== Liver proteome of mice on a high-fat versus a low-fat diet ==

Mice were fed either a high-fat or a low-fat diet to model diet-induced obesity, and whole livers were analysed by label-free proteomics. The study examines how obesity alters hepatic metabolism, with a focus on the ubiquitin ligase FBXO21, which is repressed in obese liver and restrains gluconeogenesis.

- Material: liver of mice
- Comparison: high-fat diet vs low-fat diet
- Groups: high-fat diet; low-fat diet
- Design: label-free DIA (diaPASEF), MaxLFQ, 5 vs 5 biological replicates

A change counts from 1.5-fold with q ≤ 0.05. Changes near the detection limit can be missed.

Of 4774 proteins tested, 77 were higher and 73 lower in “high-fat diet” than in “low-fat diet”.

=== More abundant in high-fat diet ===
Cytochrome P450 2B9 (Cyp2b9): 5.4x, 5/5 agree; Cyp2b10: 4.1x, 5/5 agree; Perilipin-4 (Plin4): 3.4x, 5/5 agree; Perilipin-2 (Plin2): 3.2x, 5/5 agree; TLC domain-containing protein 2 (Tlcd2): 2.9x, 5/5 agree; Pantetheinase (Vnn1): 2.8x, 5/5 agree; Acyl-coenzyme A thioesterase 3 (Acot3): 2.7x, 5/5 agree; Collagen alpha-2(IV) chain (Col4a2): 2.5x, 5/5 agree; Galectin-1 (Lgals1): 2.5x, 5/5 agree; MICOS complex subunit Mic25 (Chchd6): 2.2x, 5/5 agree; 15-hydroxyprostaglandin dehydrogenase [NAD(+)] (Hpgd): 2.2x, 5/5 agree; ATP-binding cassette sub-family D member 2 (Abcd2): 2.1x, 5/5 agree; Retinol dehydrogenase 5 (Rdh5): 2.1x, 5/5 agree; Acyl-coenzyme A thioesterase 2, mitochondrial (Acot2): 2x, 5/5 agree; Ornithine aminotransferase, mitochondrial (Oat): 2x, 5/5 agree; Alpha-synuclein (Snca): 2x, 5/5 agree; Acyl-CoA synthetase short-chain family member 3, mitochondrial (Acss3): 1.9x, 5/5 agree; Protein DOP1B (Dop1b): 1.9x, 5/5 agree; Haptoglobin (Hp): 1.9x, 5/5 agree; ATP-binding cassette sub-family C member 3 (Abcc3): 1.9x, 5/5 agree; Peroxisomal membrane protein 11A (Pex11a): 1.9x, 5/5 agree.
Protein phosphatase Mn(2+)-dependent 1K (Ppm1k): 1.9x, 5/5 agree; Membrane progestin receptor alpha (Paqr7): 1.9x, 5/5 agree; ATP-binding cassette sub-family D member 1 (Abcd1): 1.9x, 5/5 agree; Sulfite oxidase, mitochondrial (Suox): 1.9x, 5/5 agree; Aldehyde dehydrogenase family 3 member A2 (Aldh3a2): 1.9x, 5/5 agree; Multidrug and toxin extrusion protein 1 (Slc47a1): 1.8x, 5/5 agree; Serine/threonine-protein phosphatase PGAM5, mitochondrial (Pgam5): 1.8x, 5/5 agree; Apolipoprotein A-IV (Apoa4): 1.8x, 5/5 agree; Ectonucleoside triphosphate diphosphohydrolase 5 (Entpd5): 1.8x, 5/5 agree; Cytochrome P450 4A10 (Cyp4a10): 1.8x, 5/5 agree; Iigp1c: 1.7x, 5/5 agree; Glucosamine-6-phosphate deaminase 1 (Gnpda1): 1.7x, 5/5 agree; Glutathione S-transferase kappa 1 (Gstk1): 1.7x, 5/5 agree; Platelet glycoprotein 4 (Cd36): 1.7x, 5/5 agree; Alanine aminotransferase 2 (Gpt2): 1.7x, 5/5 agree; Cytochrome P450 2E1 (Cyp2e1): 1.7x, 5/5 agree; 3-ketoacyl-CoA thiolase A, peroxisomal (Acaa1a): 1.7x, 5/5 agree; von Willebrand factor A domain-containing protein 8 (Vwa8): 1.7x, 5/5 agree; Short-chain dehydrogenase/reductase family 42E member 1 (Sdr42e1): 1.7x, 5/5 agree; Peroxisomal succinyl-coenzyme A thioesterase (Acot4): 1.7x, 5/5 agree; Sulfotransferase 1B1 (Sult1b1): 1.6x, 5/5 agree.
SH3 domain-binding glutamic acid-rich-like protein 2 (Sh3bgrl2): 1.6x, 5/5 agree; aldehyde oxidase (Aox1): 1.6x, 5/5 agree; Serum amyloid A-4 protein (Saa4): 1.6x, 5/5 agree; Akr1c20: 1.6x, 5/5 agree; 3-ketoacyl-CoA thiolase B, peroxisomal (Acaa1b): 1.6x, 5/5 agree; Dehydrogenase/reductase SDR family member 7B (Dhrs7b): 1.6x, 5/5 agree; Peroxisomal membrane protein PEX16 (Pex16): 1.6x, 5/5 agree; Monoglyceride lipase (Mgll): 1.6x, 5/5 agree; Iron-sulfur cluster transfer protein NUBPL (Nubpl): 1.6x, 5/5 agree; Guanidino acid hydrolase, mitochondrial (Agmat): 1.6x, 5/5 agree; Oxygen-dependent coproporphyrinogen-III oxidase, mitochondrial (Cpox): 1.6x, 5/5 agree; Neprilysin (Mme): 1.6x, 5/5 agree; Biogenesis of lysosome-related organelles complex 1 subunit 5 (Bloc1s5): 1.6x, 5/5 agree; Peroxisomal biogenesis factor 3 (Pex3): 1.6x, 5/5 agree; Cytochrome P450 3A25 (Cyp3a25): 1.6x, 5/5 agree; Alpha-tocopherol transfer protein (Ttpa): 1.5x, 5/5 agree; Transmembrane protein 120A (Tmem120a): 1.5x, 5/5 agree; Chn2: 1.5x, 5/5 agree; Peroxisomal membrane protein 11C (Pex11g): 1.5x, 5/5 agree; Endoplasmic reticulum lectin 1 (Erlec1): 1.5x, 5/5 agree; TP53-regulated inhibitor of apoptosis 1 (Triap1): 1.5x, 5/5 agree.
Phospholipase ABHD3 (Abhd3): 1.5x, 5/5 agree; Hydroxyacid-oxoacid transhydrogenase, mitochondrial (Adhfe1): 1.5x, 5/5 agree; InaD-like protein (Patj): 1.5x, 5/5 agree; Growth hormone receptor (Ghr): 1.5x, 5/5 agree; Inter alpha-trypsin inhibitor, heavy chain 4 (Itih4): 1.5x, 5/5 agree; Integrator complex assembly factor WDR73 (Wdr73): 1.5x, 5/5 agree; Anaphase-promoting complex subunit 1 (Anapc1): 1.5x, 5/5 agree; Perilipin-5 (Plin5): 1.5x, 5/5 agree; Apolipoprotein C-IV (Apoc4): 1.5x, 5/5 agree; Ester hydrolase C11orf54 homolog (Bkgd): 1.5x, 5/5 agree; Carnitine O-acetyltransferase (Crat): 1.5x, 5/5 agree; Liver carboxylesterase 1 (Ces1): 1.5x, 5/5 agree; Peroxisomal multifunctional enzyme type 2 (Hsd17b4): 1.5x, 5/5 agree; Polyprenol dehydrogenase (Dhrsx): 1.5x, 5/5 agree.

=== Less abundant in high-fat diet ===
Fatty acid-binding protein 5 (Fabp5): 7.9x, 5/5 agree; Cysteine sulfinic acid decarboxylase (Csad): 3.4x, 5/5 agree; Acly: 2.9x, 5/5 agree; Cytochrome P450 4A12B (Cyp4a12b): 2.7x, 4/4 agree; Glucose-6-phosphate 1-dehydrogenase X (G6pdx): 2.7x, 5/5 agree; Acyl-CoA desaturase 1 (Scd1): 2.5x, 5/5 agree; Mediator of RNA polymerase II transcription subunit 25 (Med25): 2.5x, 2/2 agree; T-cell-specific guanine nucleotide triphosphate-binding protein 2 (Tgtp2/Tgtp1): 2.3x, 5/5 agree; Apolipoprotein M (Apom): 2.2x, 4/4 agree; Fatty acid synthase (Fasn): 2.2x, 5/5 agree; NADP-dependent malic enzyme (Me1): 2.2x, 5/5 agree; Major urinary protein 20 (Mup20): 2.2x, 5/5 agree; Acetyl-CoA carboxylase 1 (Acaca): 2.2x, 5/5 agree; Acetyl-CoA carboxylase 2 (Acacb): 2.1x, 5/5 agree; Cadherin-1 (Cdh1): 2.1x, 5/5 agree; NADPH-dependent 3-keto-steroid reductase Hsd3b5 (Hsd3b5): 2.1x, 5/5 agree; Glucose-6-phosphate isomerase (Gpi): 2x, 5/5 agree; Ferritin heavy chain (Fth1): 2x, 5/5 agree; Ganglioside GM2 activator (Gm2a): 2x, 5/5 agree; Immunoglobulin heavy constant gamma 1 (G1m marker) (Ighg1): 2x, 5/5 agree; Acetyl-coenzyme A synthetase, cytoplasmic (Acss2): 2x, 5/5 agree; Ftl1: 2x, 5/5 agree; Epidermal growth factor receptor (Egfr): 2x, 5/5 agree; 2-amino-3-carboxymuconate-6-semialdehyde decarboxylase (Acmsd): 2x, 5/5 agree; Ribose-5-phosphate isomerase (Rpia): 1.9x, 5/5 agree; Pyruvate kinase (Pklr): 1.9x, 5/5 agree; Glutathione S-transferase P 1 (Gstp1): 1.9x, 5/5 agree.
Large ribosomal subunit protein eL42 (Rpl36a): 1.9x, 5/5 agree; Macrophage migration inhibitory factor (Mif): 1.8x, 5/5 agree; Phosphomevalonate kinase (Pmvk): 1.8x, 5/5 agree; Large ribosomal subunit protein eL29 (Rpl29): 1.8x, 5/5 agree; Complement component C8 beta chain (C8b): 1.7x, 5/5 agree; Cathepsin F (Ctsf): 1.7x, 5/5 agree; Hepatic sodium/bile acid cotransporter (Slc10a1): 1.7x, 5/5 agree; Long-chain-fatty-acid--CoA ligase 4 (Acsl4): 1.7x, 5/5 agree; Guanine nucleotide-binding protein G(I)/G(S)/G(O) subunit gamma-12 (Gng12): 1.7x, 5/5 agree; Glycogen phosphorylase, brain form (Pygb): 1.7x, 5/5 agree; Complement component C6 (C6): 1.6x, 5/5 agree; Acetoacetyl-CoA synthetase (Aacs): 1.6x, 5/5 agree; ERO1-like protein beta (Ero1b): 1.6x, 5/5 agree; Protein IWS1 homolog (Iws1): 1.6x, 5/5 agree; Tcirg1: 1.6x, 5/5 agree; Reticulocalbin-2 (Rcn2): 1.6x, 5/5 agree; NPC intracellular cholesterol transporter 2 (Npc2): 1.6x, 5/5 agree; HEAT repeat-containing protein 1 (Heatr1): 1.6x, 5/5 agree; 2-amino-3-ketobutyrate coenzyme A ligase, mitochondrial (Gcat): 1.6x, 5/5 agree; Retinol dehydrogenase 13 (Rdh13): 1.6x, 5/5 agree; RNA guanine-N7 methyltransferase activating subunit (Ramac): 1.6x, 4/4 agree; 5'-3' exonuclease PLD3 (Pld3): 1.6x, 5/5 agree; Thioredoxin domain-containing protein 17 (Txndc17): 1.6x, 5/5 agree; Glia maturation factor beta (Gmfb): 1.6x, 5/5 agree; Retinol dehydrogenase 11 (Rdh11): 1.6x, 5/5 agree; Cyp2c67: 1.6x, 5/5 agree; Alsin (Als2): 1.6x, 5/5 agree.
Tripartite motif-containing protein 26 (Trim26): 1.6x, 4/4 agree; TBC1 domain family member 2B (Tbc1d2b): 1.6x, 5/5 agree; Carboxylesterase 3B (Ces3b): 1.5x, 5/5 agree; Rho GDP-dissociation inhibitor 1 (Arhgdia): 1.5x, 5/5 agree; 6-phosphogluconate dehydrogenase, decarboxylating (Pgd): 1.5x, 5/5 agree; N-acetylgalactosamine-6-sulfatase (Galns): 1.5x, 5/5 agree; Heparan-alpha-glucosaminide N-acetyltransferase (Hgsnat): 1.5x, 5/5 agree; Tubulin-specific chaperone C (Tbcc): 1.5x, 5/5 agree; Serine dehydratase-like (Sdsl): 1.5x, 5/5 agree; Adenine phosphoribosyltransferase (Aprt): 1.5x, 5/5 agree; 2',3'-cyclic-nucleotide 3'-phosphodiesterase (Cnp): 1.5x, 5/5 agree; 2-Hydroxyacid oxidase 1 (Hao1): 1.5x, 5/5 agree; Pentatricopeptide repeat-containing protein 2, mitochondrial (Ptcd2): 1.5x, 5/5 agree; Receptor expression-enhancing protein (Reep5): 1.5x, 5/5 agree; Dihydrolipoyllysine-residue acetyltransferase component of pyruvate dehydrogenase complex, mitochondrial (Dlat): 1.5x, 5/5 agree; Large ribosomal subunit protein eL43 (Rpl37a): 1.5x, 5/5 agree; N-acylglucosamine 2-epimerase (Renbp): 1.5x, 3/3 agree; Signal peptidase complex subunit 1 (Spcs1): 1.5x, 5/5 agree; High mobility group protein B3 (Hmgb3): 1.5x, 5/5 agree.

The enzymes of de novo lipogenesis and NADPH supply are lower under the high-fat diet, including Acly, Acaca, Acacb, Fasn, Scd1, Me1 and G6pdx, as expected when dietary fat replaces carbohydrate. Lipid-droplet coat proteins (Plin2, Plin4) are higher, as are peroxisomal fatty-acid oxidation proteins (Abcd1, Abcd2, Acaa1a, Acaa1b, Pex11a), a pattern typical of PPARα activation. The rise of Cyp2b9 alongside the fall of Cyp4a12b and Mup20 matches the partial loss of male-typical liver gene expression that has been reported in obese male mice.